**STXBP6 (Syntaxin-binding protein 6), Sus scrofa**

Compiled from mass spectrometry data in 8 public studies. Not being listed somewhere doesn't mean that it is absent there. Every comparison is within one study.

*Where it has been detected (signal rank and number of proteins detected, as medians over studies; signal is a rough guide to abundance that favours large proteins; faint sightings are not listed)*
lung: no. 1400 of 4600 (1 study)
duodenum: no. 1400 of 3500 (1 study)
caudate nucleus: no. 1800 of 5100 (1 study)
cerebral cortex: no. 2100 of 4600 (1 study)
lung: no. 3300 of 6100 (1 study)
liver: no. 3200 of 5600 (1 study)
pancreas: no. 3800 of 6900 (1 study)
left atrium: no. 3400 of 5200 (1 study)
left ventricle: no. 3400 of 5000 (1 study)
pancreatic ductal organoids: no. 4500 of 8300 (1 study)